# 14,15-EpETrE

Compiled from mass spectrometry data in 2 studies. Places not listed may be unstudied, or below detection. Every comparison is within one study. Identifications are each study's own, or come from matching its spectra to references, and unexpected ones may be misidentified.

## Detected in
* blood plasma (Homo sapiens): 1 study
* heart (Rattus norvegicus): 1 study
* kidney (Rattus norvegicus): 1 study
* brown adipose tissue (Rattus norvegicus): 1 study